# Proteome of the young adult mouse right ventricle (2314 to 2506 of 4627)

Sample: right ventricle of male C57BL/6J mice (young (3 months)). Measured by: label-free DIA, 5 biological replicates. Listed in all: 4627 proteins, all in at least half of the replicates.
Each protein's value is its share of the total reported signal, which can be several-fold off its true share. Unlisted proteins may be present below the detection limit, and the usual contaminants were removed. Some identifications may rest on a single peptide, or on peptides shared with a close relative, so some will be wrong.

Rank	Symbol	Accession	Description	Abundance (ppm)	Found in
2314	Mtor	Q9JLN9	Serine/threonine-protein kinase mTOR	13	5/5
2315	H2-K1	P01901	H-2 class I histocompatibility antigen, K-B alpha chain	13	5/5
2316	Smim12	Q78RX3	Small integral membrane protein 12	13	5/5
2317	Serpina3n	Q91WP6	Serine protease inhibitor A3N	13	5/5
2318	S100a11	P50543	Protein S100-A11	13	5/5
2319	Aak1	Q3UHJ0	AP2-associated protein kinase 1	13	5/5
2320	Ubr3	Q5U430	E3 ubiquitin-protein ligase UBR3	13	5/5
2321	Smu1	Q3UKJ7	WD40 repeat-containing protein SMU1	13	5/5
2322	Agrn	A2ASQ1	Agrin	13	5/5
2323	Metap1	Q8BP48	Methionine aminopeptidase 1	13	5/5
2324	Ndrg1	Q62433	Protein NDRG1	13	5/5
2325	Alkbh3	Q8K1E6	Alpha-ketoglutarate-dependent dioxygenase alkB homolog 3	13	5/5
2326	Abr	Q5SSL4	Active breakpoint cluster region-related protein	13	5/5
2327	Nsun4	Q9CZ57	5-cytosine rRNA methyltransferase NSUN4	12	5/5
2328	Tamm41	Q3TUH1	Phosphatidate cytidylyltransferase, mitochondrial	12	5/5
2329	Tubb6	Q922F4	Tubulin beta-6 chain	12	5/5
2330	Crot	Q9DC50	Peroxisomal carnitine O-octanoyltransferase	12	5/5
2331	Parva	Q9EPC1	Alpha-parvin	12	5/5
2332	Erc1	Q99MI1	ELKS/Rab6-interacting/CAST family member 1	12	5/5
2333	Isoc2b	Q9DCC7	Isochorismatase domain-containing protein 2B	12	5/5
2334	Scfd1	Q8BRF7	Sec1 family domain-containing protein 1	12	5/5
2335	Mmrn2	A6H6E2	Multimerin-2	12	5/5
2336	Chd4	Q6PDQ2	Chromodomain-helicase-DNA-binding protein 4	12	5/5
2337	Osbpl2	Q8BX94	Oxysterol-binding protein-related protein 2	12	5/5
2338	Efr3a	Q8BG67	Protein EFR3 homolog A	12	5/5
2339	Cnst	Q8CBC4	Consortin	12	5/5
2340	Pde6d	O55057	Retinal rod rhodopsin-sensitive cGMP 3',5'-cyclic phosphodiesterase subunit delta	12	5/5
2341	Acaca	Q5SWU9	Acetyl-CoA carboxylase 1	12	5/5
2342	Ptcd2	Q8R3K3	Pentatricopeptide repeat-containing protein 2, mitochondrial	12	5/5
2343	Psmb1	O09061	Proteasome subunit beta type-1	12	5/5
2344	Ctps2	P70303	CTP synthase 2	12	5/5
2345	Sirt4	Q8R216	NAD-dependent protein lipoamidase sirtuin-4, mitochondrial	12	5/5
2346	Puf60	Q3UEB3	Poly(U)-binding-splicing factor PUF60	12	5/5
2347	Psmb10	O35955	Proteasome subunit beta type-10	12	5/5
2348	Pfdn5	Q9WU28	Prefoldin subunit 5	12	5/5
2349	Pptc7	Q6NVE9	Protein phosphatase PTC7 homolog	12	5/5
2350	Hmgcs2	P54869	Hydroxymethylglutaryl-CoA synthase, mitochondrial	12	5/5
2351	Adcy6	Q01341	Adenylate cyclase type 6	12	5/5
2352	Acin1	Q9JIX8	Apoptotic chromatin condensation inducer in the nucleus	12	5/5
2353	Elmod2	Q8BGF6	ELMO domain-containing protein 2	12	5/5
2354	Eps15l1	Q60902	Epidermal growth factor receptor substrate 15-like 1	12	5/5
2355	Fbxo22	Q78JE5	F-box only protein 22	12	5/5
2356	Gstt3	Q99L20	Glutathione S-transferase theta-3	12	5/5
2357	Gnpda2	Q9CRC9	Glucosamine-6-phosphate deaminase 2	12	5/5
2358	Cox20	Q9D7J4	Cytochrome c oxidase assembly protein COX20, mitochondrial	12	3/5
2359	Mtus2	Q3UHD3	Microtubule-associated tumor suppressor candidate 2 homolog	12	5/5
2360	Gapvd1	Q6PAR5	GTPase-activating protein and VPS9 domain-containing protein 1	12	5/5
2361	Rragc	Q99K70	Ras-related GTP-binding protein C	12	5/5
2362	Uba2	Q9Z1F9	SUMO-activating enzyme subunit 2	12	5/5
2363	Igkv12-41	P01635	Immunoglobulin kappa chain variable 12-41	12	5/5
2364	Tmem70	Q921N7	Transmembrane protein 70, mitochondrial	12	5/5
2365	Mybbp1a	Q7TPV4	Myb-binding protein 1A	12	5/5
2366	Strn	O55106	Striatin	12	5/5
2367	Aars2	Q14CH7	Alanine--tRNA ligase, mitochondrial	12	5/5
2368	Pbxip1	Q3TVI8	Pre-B-cell leukemia transcription factor-interacting protein 1	12	5/5
2369	Alg5	Q9DB25	Dolichyl-phosphate beta-glucosyltransferase	12	5/5
2370	Cdc42bpb	Q7TT50	Serine/threonine-protein kinase MRCK beta	12	5/5
2371	Mrps14	Q9CR88	Small ribosomal subunit protein uS14m	12	5/5
2372	Tmem63b	Q3TWI9	Mechanosensitive cation channel TMEM63B	12	5/5
2373	Casp6	O08738	Caspase-6	12	5/5
2374	Ap3m1	Q9JKC8	AP-3 complex subunit mu-1	12	5/5
2375	Dcaf11	Q91VU6	DDB1- and CUL4-associated factor 11	12	5/5
2376	Psmb8	P28063	Proteasome subunit beta type-8	12	5/5
2377	Man2c1	Q91W89	Alpha-mannosidase 2C1	12	5/5
2378	Acox3	Q9EPL9	Peroxisomal acyl-coenzyme A oxidase 3	12	5/5
2379	Abraxas2	Q3TCJ1	BRISC complex subunit Abraxas 2	12	5/5
2380	Lyn	P25911	Tyrosine-protein kinase Lyn	12	5/5
2381	Tbl2	Q9R099	Transducin beta-like protein 2	12	5/5
2382	Rcc1	Q8VE37	Regulator of chromosome condensation	12	5/5
2383	Hsdl1	Q8BTX9	Inactive hydroxysteroid dehydrogenase-like protein 1	12	5/5
2384	Hs1bp3	Q3TC93	HCLS1-binding protein 3	12	5/5
2385	Fkbp5	Q64378	Peptidyl-prolyl cis-trans isomerase FKBP5	12	5/5
2386	Bax	Q07813	Apoptosis regulator BAX	12	5/5
2387	Ahcyl1	Q80SW1	S-adenosylhomocysteine hydrolase-like protein 1	12	5/5
2388	Setd3	Q91WC0	Actin-histidine N-methyltransferase	12	5/5
2389	Tcp11l2	Q8K1H7	T-complex protein 11-like protein 2	12	5/5
2390	Ufl1	Q8CCJ3	E3 UFM1-protein ligase 1	12	5/5
2391	Yif1b	Q9CX30	Protein YIF1B	12	5/5
2392	Mkrn2	Q9ERV1	E3 ubiquitin-protein ligase makorin-2	12	5/5
2393	Thsd4	Q3UTY6	Thrombospondin type-1 domain-containing protein 4	12	5/5
2394	Ogfr	Q99PG2	Opioid growth factor receptor	12	5/5
2395	Psme4	Q5SSW2	Proteasome activator complex subunit 4	12	5/5
2396	Nt5c	Q9JM14	5'(3')-deoxyribonucleotidase, cytosolic type	12	5/5
2397	Srrt	Q99MR6	Serrate RNA effector molecule homolog	12	5/5
2398	Dbr1	Q923B1	Lariat debranching enzyme	12	4/5
2399	Serpinb1a	Q9D154	Leukocyte elastase inhibitor A	12	5/5
2400	Mrpl46	Q9EQI8	Large ribosomal subunit protein mL46	12	5/5
2401	Slc25a1	Q8JZU2	Tricarboxylate transport protein, mitochondrial	12	5/5
2402	Ttc7b	E9Q6P5	Tetratricopeptide repeat protein 7B	12	5/5
2403	Eea1	Q8BL66	Early endosome antigen 1	12	5/5
2404	Csde1	Q91W50	Cold shock domain-containing protein E1	12	5/5
2405	Kif1b	Q60575	Kinesin-like protein KIF1B	12	5/5
2406	Ppp1r12c	Q3UMT1	Protein phosphatase 1 regulatory subunit 12C	12	5/5
2407	Hexb	P20060	Beta-hexosaminidase subunit beta	12	5/5
2408	Rps5	P97461	Small ribosomal subunit protein uS7	12	5/5
2409	Ppp2r5c	Q60996	Serine/threonine-protein phosphatase 2A 56 kDa regulatory subunit gamma isoform	12	5/5
2410	Dbi	P31786	Acyl-CoA-binding protein	12	5/5
2411	Asl	Q91YI0	Argininosuccinate lyase	12	5/5
2412	Ace	P09470	Angiotensin-converting enzyme	12	5/5
2413	Adprs	Q8CG72	ADP-ribosylhydrolase ARH3	12	5/5
2414	Vwa1	Q8R2Z5	von Willebrand factor A domain-containing protein 1	12	5/5
2415	Gbp6	A0A0G2JDV3	Guanylate-binding protein 6	12	5/5
2416	Mapk9	Q9WTU6	Mitogen-activated protein kinase 9	12	5/5
2417	Nrdc	Q8BHG1	Nardilysin	11	5/5
2418	Rmdn3	Q3UJU9	Regulator of microtubule dynamics protein 3	11	5/5
2419	Pdxdc1	Q99K01	Pyridoxal-dependent decarboxylase domain-containing protein 1	11	5/5
2420	Phldb1	Q6PDH0	Pleckstrin homology-like domain family B member 1	11	5/5
2421	Ehbp1l1	Q99MS7	EH domain-binding protein 1-like protein 1	11	5/5
2422	Serinc1	Q9QZI8	Serine incorporator 1	11	5/5
2423	Gpm6a	P35802	Neuronal membrane glycoprotein M6-a	11	5/5
2424	Sdcbp	O08992	Syntenin-1	11	5/5
2425	Thyn1	Q91YJ3	Thymocyte nuclear protein 1	11	4/5
2426	Rap1gds1	E9Q912	Rap1 GTPase-GDP dissociation stimulator 1	11	5/5
2427	Stt3a	P46978	Dolichyl-diphosphooligosaccharide--protein glycosyltransferase subunit STT3A	11	5/5
2428	Dcun1d2	Q8BZJ7	DCN1-like protein 2	11	5/5
2429	Slc25a15	Q9WVD5	Mitochondrial ornithine transporter 1	11	5/5
2430	Sts	P50427	Steryl-sulfatase	11	5/5
2431	Efl1	Q8C0D5	Elongation factor-like GTPase 1	11	5/5
2432	Hcfc1	Q61191	Host cell factor 1	11	5/5
2433	Wwp2	Q9DBH0	NEDD4-like E3 ubiquitin-protein ligase WWP2	11	5/5
2434	Hook3	Q8BUK6	Protein Hook homolog 3	11	5/5
2435	Psmg1	Q9JK23	Proteasome assembly chaperone 1	11	5/5
2436	S100a1	P56565	Protein S100-A1	11	5/5
2437	Rpusd4	Q9CWX4	Pseudouridylate synthase RPUSD4, mitochondrial	11	4/5
2438	Bola2	Q8BGS2	BolA-like protein 2	11	3/5
2439	Gfod1	Q3UHD2	Glucose-fructose oxidoreductase domain-containing protein 1	11	5/5
2440	Pggt1b	Q8BUY9	Geranylgeranyl transferase type-1 subunit beta	11	5/5
2441	Acot8	P58137	Acyl-coenzyme A thioesterase 8	11	5/5
2442	Cdk2	P97377	Cyclin-dependent kinase 2	11	5/5
2443	Dffa	O54786	DNA fragmentation factor subunit alpha	11	5/5
2444	Abi1	Q8CBW3	Abl interactor 1	11	5/5
2445	Mlf2	Q99KX1	Myeloid leukemia factor 2	11	5/5
2446	Drg1	P32233	Developmentally-regulated GTP-binding protein 1	11	5/5
2447	Cryl1	Q99KP3	Lambda-crystallin homolog	11	5/5
2448	Saraf	Q8R3Q0	Store-operated calcium entry-associated regulatory factor	11	5/5
2449	Naa50	Q6PGB6	N-alpha-acetyltransferase 50	11	5/5
2450	Gdpd1	Q9CRY7	Lysophospholipase D GDPD1	11	5/5
2451	Daam1	Q8BPM0	Disheveled-associated activator of morphogenesis 1	11	5/5
2452	Polg2	Q9QZM2	DNA polymerase subunit gamma-2	11	5/5
2453	Krt8	P11679	Keratin, type II cytoskeletal 8	11	5/5
2454	Lrrc20	Q8CI70	Leucine-rich repeat-containing protein 20	11	5/5
2455	Plod1	Q9R0E2	Procollagen-lysine,2-oxoglutarate 5-dioxygenase 1	11	5/5
2456	Klc4	Q9DBS5	Kinesin light chain 4	11	5/5
2457	Itih1	Q61702	Inter-alpha-trypsin inhibitor heavy chain H1	11	5/5
2458	Nisch	Q80TM9	Nischarin	11	5/5
2459	Cd163	Q2VLH6	Scavenger receptor cysteine-rich type 1 protein M130	11	5/5
2460	Dennd4c	A6H8H2	DENN domain-containing protein 4C	11	5/5
2461	Rilpl1	Q9JJC6	RILP-like protein 1	11	5/5
2462	Uap1l1	Q3TW96	UDP-N-acetylhexosamine pyrophosphorylase-like protein 1	11	5/5
2463	Tapbp	Q9R233	Tapasin	11	5/5
2464	Ptk2	P34152	Focal adhesion kinase 1	11	5/5
2465	Hacd3	Q8K2C9	Very-long-chain (3R)-3-hydroxyacyl-CoA dehydratase 3	11	5/5
2466	Actr3b	Q641P0	Actin-related protein 3B	11	5/5
2467	Prpsap2	Q8R574	Phosphoribosyl pyrophosphate synthase-associated protein 2	11	5/5
2468	Nck1	Q99M51	SH2/SH3 adapter protein Nck1	11	5/5
2469	Slc25a33	Q3TZX3	Solute carrier family 25 member 33	11	5/5
2470	Mtg1	Q8R2R6	Mitochondrial ribosome-associated GTPase 1	11	5/5
2471	Pnn	O35691	Pinin	11	5/5
2472	Arhgef12	Q8R4H2	Rho guanine nucleotide exchange factor 12	11	5/5
2473	Tjp2	Q9Z0U1	Tight junction protein 2	11	5/5
2474	Parp1	P11103	Poly [ADP-ribose] polymerase 1	11	5/5
2475	Cd81	P35762	CD81 antigen	11	5/5
2476	Snx12	O70493	Sorting nexin-12	11	5/5
2477	Bola3	Q8CEI1	BolA-like protein 3	11	5/5
2478	Pde4a	O89084	3',5'-cyclic-AMP phosphodiesterase 4A	11	5/5
2479	Cdc37l1	Q9CZP7	Hsp90 co-chaperone Cdc37-like 1	11	5/5
2480	Mark2	Q05512	Serine/threonine-protein kinase MARK2	11	5/5
2481	Tmem30a	Q8VEK0	Cell cycle control protein 50A	11	5/5
2482	Nsun2	Q1HFZ0	RNA cytosine C(5)-methyltransferase NSUN2	11	5/5
2483	Mtpap	Q9D0D3	Poly(A) RNA polymerase, mitochondrial	11	5/5
2484	Ca4	Q64444	Carbonic anhydrase 4	11	5/5
2485	Ralgapb	Q8BQZ4	Ral GTPase-activating protein subunit beta	11	5/5
2486	Smad2	Q62432	Mothers against decapentaplegic homolog 2	11	5/5
2487	Nrp1	P97333	Neuropilin-1	11	5/5
2488	Arf4	P61750	ADP-ribosylation factor 4	11	5/5
2489	H6pd	Q8CFX1	GDH/6PGL endoplasmic bifunctional protein	11	5/5
2490	Gca	Q8VC88	Grancalcin	11	5/5
2491	Arhgap18	Q8K0Q5	Rho GTPase-activating protein 18	11	5/5
2492	Acly	Q91V92	ATP-citrate synthase	11	5/5
2493	Plgrkt	Q9D3P8	Plasminogen receptor (KT)	11	5/5
2494	Zfpl1	Q9DB43	Zinc finger protein-like 1	11	5/5
2495	Uchl5	Q9WUP7	Ubiquitin carboxyl-terminal hydrolase isozyme L5	11	5/5
2496	Pfas	Q5SUR0	Phosphoribosylformylglycinamidine synthase	11	5/5
2497	Tmed2	Q9R0Q3	Transmembrane emp24 domain-containing protein 2	11	5/5
2498	Fmo2	Q8K2I3	Dimethylaniline monooxygenase [N-oxide-forming] 2	11	5/5
2499	Lgmn	O89017	Legumain	11	5/5
2500	Sec62	Q8BU14	Translocation protein SEC62	11	5/5
2501	Micall1	Q8BGT6	MICAL-like protein 1	11	5/5
2502	Gpc4	P51655	Glypican-4	11	5/5
2503	Pcmtd1	P59913	Protein-L-isoaspartate O-methyltransferase domain-containing protein 1	11	5/5
2504	Hmgb3	O54879	High mobility group protein B3	11	5/5
2505	Nup93	Q8BJ71	Nuclear pore complex protein Nup93	11	5/5
2506	Actr1a	P61164	Alpha-centractin	10	4/5